# IRC5 – Uncharacterized ATP-dependent helicase IRC5, Saccharomyces cerevisiae

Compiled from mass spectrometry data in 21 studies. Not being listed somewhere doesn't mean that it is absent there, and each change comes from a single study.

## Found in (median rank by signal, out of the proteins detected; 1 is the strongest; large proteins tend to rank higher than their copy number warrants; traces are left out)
- cultured cells: rank 2100 of 3900 (14 studies, middle half 1700 to 2500)

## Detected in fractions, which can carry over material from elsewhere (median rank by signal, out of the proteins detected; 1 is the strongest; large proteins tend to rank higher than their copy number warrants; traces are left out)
- cultured cells, chromatin: rank 1000 of 4600 (1 study)
- cultured cells, nucleus: rank 1000 of 3400 (1 study)

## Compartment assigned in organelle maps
- nucleus: yeast cells

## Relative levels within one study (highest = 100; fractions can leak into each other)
- fractions of cultured cells: ER membranes, Rtn1 immunoisolation 100, carbonate-washed membranes 72, crude membranes 56, whole 52

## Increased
- 42 °C for 30 min vs 25 °C [Saccharomyces cerevisiae cultures (total lysate)]: quantified only in 42 °C (n=3)
- 2 h recovery vs YPE growth, wild type [Saccharomyces cerevisiae cells]: 1.7x (n=3)

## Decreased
- nitrogen limitation (C/N 50) vs carbon limitation [Saccharomyces cerevisiae chemostat cultures at dilution rate 0.2 per hour]: 1.4x (n=2)

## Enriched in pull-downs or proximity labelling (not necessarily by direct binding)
- GFP-Sgt1 pull-down vs GFP alone, at 30 °C [anti-GFP pull-downs from Saccharomyces cerevisiae cells expressing GFP or GFP-Sgt1]: 3.2x (n=4)

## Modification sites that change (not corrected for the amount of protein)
- S29 phosphorylation (P43610): nitrogen starvation vs exponential growth, wild type [Saccharomyces cerevisiae wild-type cells grown in synthetic dextrose complete medium]: 1.8x lower (n=6)